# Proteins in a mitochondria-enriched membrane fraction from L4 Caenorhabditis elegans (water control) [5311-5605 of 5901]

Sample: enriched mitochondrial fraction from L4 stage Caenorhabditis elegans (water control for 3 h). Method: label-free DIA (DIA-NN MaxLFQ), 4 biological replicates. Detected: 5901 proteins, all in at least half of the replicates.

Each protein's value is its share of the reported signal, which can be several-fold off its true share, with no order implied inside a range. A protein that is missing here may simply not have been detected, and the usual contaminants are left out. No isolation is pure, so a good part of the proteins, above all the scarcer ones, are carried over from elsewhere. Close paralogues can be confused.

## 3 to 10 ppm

| gene or accession | protein |
| --- | --- |
| acsd-1 | 2-amino-3-carboxymuconate-6-semialdehyde decarboxylase |
| anmt-1 | Nicotinamide N-methyltransferase |
| B0511.12a | Pecanex-like protein |
| C01B4.6 | Aldose 1-epimerase |
| C01G10.7 | HpcH_HpaI domain-containing protein |
| C01H6.2 | ANK_REP_REGION domain-containing protein |
| C05D2.5 |  |
| C05E7.2 |  |
| C07G1.4a |  |
| C08D8.2b |  |
| C09G4.2a | cGMP-dependent protein kinase |
| C15F1.2 |  |
| C16A11.4a | SPK domain-containing protein |
| C17B7.12 |  |
| C18C4.7a |  |
| C27A12.10 | MBD_C domain-containing protein |
| C33A12.7 | Lactamase_B domain-containing protein |
| C33H5.7 | WD_REPEATS_REGION domain-containing protein |
| C34H4.2 |  |
| C35A5.3 | MFS domain-containing protein |
| C39B5.6 | Glutamyl-tRNA(Gln) amidotransferase subunit B, mitochondrial |
| C47D12.8 | ERCC4 domain-containing protein |
| C48G7.3a | VPS9 domain-containing protein |
| C49C3.7 |  |
| C49G7.3 | ShKT domain-containing protein |
| C50F4.11 |  |
| C50F4.4 |  |
| C54D1.1 |  |
| C54F6.3 |  |
| cec-1 | Chromo domain-containing protein cec-1 |
| ceh-20 | Homeobox protein ceh-20 |
| chk-1 | Serine/threonine-protein kinase chk-1 |
| clec-160 | C-type lectin domain-containing protein 160 |
| ctsa-4.1 | Serine carboxypeptidase ctsa-4.1 |
| cutc-1 | Copper homeostasis protein cutC homolog |
| D1005.2 | UTP--glucose-1-phosphate uridylyltransferase |
| D1007.10b |  |
| D1081.12 |  |
| D2030.7 | C2H2-type domain-containing protein |
| dkf-2 | Serine/threonine-protein kinase dkf-2 |
| E03G2.3 |  |
| epg-2 | Ectopic P granules protein 2 |
| F08D12.3 |  |
| F13H8.11 | Lipase_GDSL domain-containing protein |
| F14D7.6a | MFS domain-containing protein |
| F15B9.1 |  |
| F17A9.5 | Oxidored_FMN domain-containing protein |
| F18H3.4 |  |
| F19C6.5 | Uncharacterized protein F19C6.5 |
| F25H9.7a | Succinate dehydrogenase assembly factor 3 |
| F30A10.9 | PINc domain-containing protein |
| F32B5.6a |  |
| F32B5.7a |  |
| F33H2.1 | DNA helicase |
| F35A5.8c | BAR domain-containing protein |
| F35C5.9 |  |
| F35E8.8 |  |
| F36D4.2 | Trafficking protein particle complex subunit |
| F37A4.2 | Uncharacterized protein F37A4.2 |
| F37C4.4a |  |
| F38E9.1 |  |
| F40G9.2 |  |
| F42H10.3 | LIM and SH3 domain protein F42H10.3 |
| F43C11.9 |  |
| F44A2.5b | MIF4G domain-containing protein |
| F45E1.7a |  |
| F45G2.3 | Exonuclease 1 |
| F47G6.4a | Myosin motor domain-containing protein |
| F49E11.11 | SCP domain-containing protein |
| F49E8.1b |  |
| F53C11.1a | CUB_2 domain-containing protein |
| F53E2.1a |  |
| F53G12.5a |  |
| F53H1.3a | UDENN domain-containing protein |
| F54E12.2 |  |
| F55A11.7 |  |
| F55C12.1a | FIP-RBD domain-containing protein |
| F55H2.1b | Superoxide dismutase |
| F56B3.1 | Col_cuticle_N domain-containing protein |
| F56C9.8 |  |
| F57B7.3 | Col_cuticle_N domain-containing protein |
| F57B9.9 |  |
| F57C7.1a |  |
| F57G8.5 | Na_H_Exchanger domain-containing protein |
| F58D2.2 |  |
| F58H1.6 | EGF-like domain-containing protein |
| F59A1.10 | Acyltransferase |
| F59B1.8 | CHK domain-containing protein |
| fcp-1 | RNA polymerase II subunit A C-terminal domain phosphatase |
| fzy-1 | WD repeat-containing protein fzy-1 |
| gap-2 | Ras GTPase-activating protein gap-2 |
| gly-6 | Probable N-acetylgalactosaminyltransferase 6 |
| gpcp-1 | Putative glycerophosphocholine phosphodiesterase GPCPD1 homolog 1 |
| inx-14 | Innexin-14 |
| inx-8 | Innexin-8 |
| K01C8.7a |  |
| K09C4.10 |  |
| lat-1 | Latrophilin-like protein 1 |
| lid-1 | Abhydrolase domain-containing protein lid-1 |
| lin-9 | Protein lin-9 |
| M01D7.4a | GHMP_kinases_C domain-containing protein |
| M04F3.4a |  |
| M70.3a | WSN domain-containing protein |
| mcd-1 | Modifier of cell death |
| mre-11 | Double-strand break repair protein mre-11 |
| mutd-1 | Biogenesis of lysosome-related organelles complex 1 subunit 5 |
| myrf-2 | Myelin regulatory factor homolog 2 |
| nfki-1 | ANK repeat-containing protein nipk-1 |
| nhr-64 | Nuclear hormone receptor family member nhr-64 |
| par-4 | Serine/threonine-protein kinase par-4 |
| pcs-1 | Glutathione gamma-glutamylcysteinyltransferase |
| pghm-1 | Probable peptidylglycine alpha-hydroxylating monooxygenase 1 |
| R05D7.4 | AB hydrolase-1 domain-containing protein |
| R09B5.6 |  |
| rec-8 | Meiotic recombination protein rec-8 |
| rib-2 | Exostosin-like-3 homolog |
| rrc-1 | GTPase-activating protein rrc-1 |
| sdn-1 | Probable syndecan |
| sec-61.G | Protein transport protein Sec61 subunit gamma |
| set-17 | Histone-lysine N-methyltransferase set-17 |
| slfl-3 | Schlafen-like protein 3 |
| smrc-1 | SWI/SNF-related matrix-associated actin-dependent regulator of chromatin subfamily A-like protein 1 homolog |
| snpc-4 | snRNA-activating protein complex subunit 4 homolog |
| snt-2 | Synaptotagmin 2 |
| sor-1 | Sop-2-related protein 1 |
| spdl-1 | Spindly-like protein spdl-1 |
| spr-5 | Lysine-specific histone demethylase 1 |
| T01G9.4 | Nuclear pore complex protein Nup85 |
| T04C9.4a | LIM zinc-binding domain-containing protein |
| T05A1.2 | Col_cuticle_N domain-containing protein |
| T05F1.11 | Thioredoxin domain-containing protein |
| T06D8.1a |  |
| T06F4.2b | Chloride channel protein |
| T07C4.4 | Saposin B-type domain-containing protein |
| T09F3.5 |  |
| T12G3.2a |  |
| T19B4.5 |  |
| T19E10.1a |  |
| T22F7.3 |  |
| T28D6.7 | START domain-containing protein |
| taf-2 | Transcription initiation factor TFIID subunit 2 |
| tba-8 | Tubulin alpha-8 chain |
| tbb-4 | Tubulin beta-4 chain |
| tir-1 | NAD(+) hydrolase tir-1 |
| toe-2 | Target of ERK kinase mpk-1 |
| top-3A | DNA topoisomerase 3 |
| unc-104 | Kinesin-like protein unc-104 |
| unc-98 | Zinc finger protein unc-98 |
| ung-1 | Uracil-DNA glycosylase |
| W01C8.6 | MFS domain-containing protein |
| W01F3.2 |  |
| W03B1.2 |  |
| W08G11.3a |  |
| W09B6.2a | TAF domain-containing protein |
| Y105C5B.9 | Phytanoyl-CoA dioxygenase domain-containing protein 1 homolog |
| Y24D9A.1a | Occludin_ELL domain-containing protein |
| Y34B4A.10 |  |
| Y34D9A.4 |  |
| Y34D9B.1a | Frizzled-4 |
| Y38C1AB.8a |  |
| Y38E10A.7 |  |
| Y39A3CL.7a |  |
| Y40B1A.3c | WW domain-containing protein |
| Y45G5AM.7a |  |
| Y47G6A.24a |  |
| Y48A5A.2 | ULP_PROTEASE domain-containing protein |
| Y50D4A.1a |  |
| Y51H4A.7 | Probable urocanate hydratase |
| Y54E5A.8a |  |
| Y54E5B.2 | WD_REPEATS_REGION domain-containing protein |
| Y55B1AR.2a |  |
| Y55F3BR.2a |  |
| Y56A3A.6 |  |
| Y57G7A.6 | WSN domain-containing protein |
| Y66D12A.5 |  |
| Y69A2AR.22 |  |
| Y69H2.6 | UBC core domain-containing protein |
| Y71F9AR.4 |  |
| ZC123.4a | Protein kinase domain-containing protein |
| ZC410.4a |  |
| ZC455.5a | UDP-glucuronosyltransferase |
| ZK418.8 |  |

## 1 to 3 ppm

| id | protein name |
| --- | --- |
| adal-1 | Adenosine deaminase-like protein |
| add-2 | Adducin-related protein 2 |
| age-1 | Phosphatidylinositol 3-kinase age-1 |
| atg-13 | Autophagy-related protein 13 homolog |
| atl-1 | Serine/threonine-protein kinase ATR |
| B0001.8a |  |
| B0464.9 | Probable protein phosphatase methylesterase 1 |
| B0507.2 | BRO1 domain-containing protein BROX homolog |
| B0546.2a | Deubiquitinating enzyme A |
| C01H6.9 | Non-specific serine\/threonine protein kinase |
| C06A6.3 | Multivesicular body subunit 12A |
| C06A8.2 |  |
| C06B8.7 |  |
| C18H7.7 |  |
| C27B7.4a |  |
| C28G1.1 | UAS domain-containing protein |
| C32E12.4 |  |
| C34D10.1 | Motile sperm domain-containing protein 1 |
| C39E9.7 |  |
| C41G7.2 | Kinesin motor domain-containing protein |
| C45E5.6a |  |
| C46C11.2 |  |
| cfp-1 | CXXC-type zinc finger protein 1 |
| cyb-1 | G2/mitotic-specific cyclin-B1 |
| D1086.8a | DUF19 domain-containing protein |
| D2005.3 | Uncharacterized protein D2005.3 |
| DC2.8 | Trafficking protein particle complex subunit |
| des-2 | Acetylcholine receptor subunit alpha-type des-2 |
| dpf-2 | Dipeptidyl peptidase family member 2 |
| E03A3.2 | ATP-dependent DNA helicase |
| elt-2 | Transcription factor elt-2 |
| evl-20 | ADP-ribosylation factor-like protein 2 |
| F13B12.2 | MFS domain-containing protein |
| F15E6.6 |  |
| F22D3.6 |  |
| F22G12.4a | FYVE-type domain-containing protein |
| F23B12.6 | Protein farnesyltransferase subunit beta |
| F23H11.4a | Rho-GAP domain-containing protein |
| F32A11.2 |  |
| F36A2.8 |  |
| F43C9.2a |  |
| F45C12.4 | BTB domain-containing protein |
| F45E4.10b |  |
| F52C12.3 | tRNA_int_end_N2 domain-containing protein |
| F54D8.6 |  |
| F54G2.1a |  |
| F56G4.4 | U1-type domain-containing protein |
| F58E10.1a |  |
| frh-1 | Frataxin, mitochondrial |
| gcc-2 | GRIP and coiled-coil domain-containing protein 2 |
| gkow-1 | G-patch domain and KOW motifs-containing protein homolog 1 |
| H24G06.1a |  |
| hrpk-2 | KH domain-containing protein hrpk-2 |
| jac-1 | Juxtamembrane domain-associated catenin |
| JC8.7a |  |
| K09F5.6a |  |
| kup-1 | Protein kup-1 |
| lin-15B | Protein lin-15B |
| M04B2.3 |  |
| M05D6.7 | Trimethyllysine dioxygenase, mitochondrial |
| mab-21 | Protein male abnormal 21 |
| mdt-29 | Mediator of RNA polymerase II transcription subunit 29 |
| nuc-1 | Deoxyribonuclease-2 |
| pqe-1 | Putative RNA exonuclease pqe-1 |
| R06C1.1 | Histone deacetylase |
| R07B7.2a |  |
| R07B7.9a | Lipase_GDSL domain-containing protein |
| sas-5 | Spindle assembly abnormal protein 5 |
| sma-2 | Dwarfin sma-2 |
| syp-4 | Synaptonemal complex protein 4 |
| T04A8.5 | Amidophosphoribosyltransferase |
| T06H11.4 | MoCF_biosynth domain-containing protein |
| T07A9.15 |  |
| T10G3.5a | FYVE-type domain-containing protein |
| T16G1.7 | CHK domain-containing protein |
| T23B12.7 | J domain-containing protein |
| T23B5.3a |  |
| T28H10.2 | ShKT domain-containing protein |
| tbc-6 | Growth hormone-regulated TBC protein 6 |
| unc-5 | Netrin receptor unc-5 |
| W01A8.5 |  |
| W02D3.4 |  |
| W02H5.2 |  |
| W03F11.4 | Protein-tyrosine-phosphatase |
| W04D2.4 | C2H2-type domain-containing protein |
| W05H7.4b | C3H1-type domain-containing protein |
| W05H9.2 |  |
| W06B4.2 | N-acetyl-D-glucosamine kinase |
| wrt-3 | Warthog protein 3 |
| Y105E8B.9 | Beta-glucuronidase |
| Y108G3AL.2 | Pre-mRNA-splicing factor 38 |
| Y116A8C.16a | Rhomboid domain-containing protein |
| Y32H12A.6 | Flavodoxin-like domain-containing protein |
| Y34B4A.2 |  |
| Y34B4A.4a |  |
| Y37E11AL.8 | TAF6_C domain-containing protein |
| Y38E10A.6a |  |
| Y39B6A.12a | BED-type domain-containing protein |
| Y39G10AR.9a | WD_REPEATS_REGION domain-containing protein |
| Y48G1C.8a |  |
| Y53C12A.2 | Amino acid transporter |
| Y53G8AM.8a | HTH CENPB-type domain-containing protein |
| Y54G2A.29 | NDNF_C domain-containing protein |
| Y67D2.4a | CP-type G domain-containing protein |
| Y73B3A.1 |  |
| Y74E4A.1a | Neur_chan_LBD domain-containing protein |
| Y77E11A.15 | Col_cuticle_N domain-containing protein |
| Y94H6A.11a |  |
| ZC123.3a |  |
| ZC155.4 | GP-PDE domain-containing protein |
| ZK1055.4 |  |
| ZK1098.2 | Uncharacterized protein ZK1098.2 |
| ZK632.11 | Uncharacterized protein ZK632.11 |